# ATP synthase delta chain, chloroplastic (LOC100815063) in Glycine max

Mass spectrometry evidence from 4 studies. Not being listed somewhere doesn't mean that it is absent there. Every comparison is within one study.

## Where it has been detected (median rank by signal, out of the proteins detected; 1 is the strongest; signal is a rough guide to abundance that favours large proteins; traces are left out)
leaf — rank 130 of 1800 (4 studies, 47 to 190)
leaf (Glycine max with Tetranychus urticae) — rank 180 of 840 (1 study)

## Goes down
leaves of soybean plants (Glycine max); Tetranychus urticae infestation (21 days) vs not infested: 2x (n=3)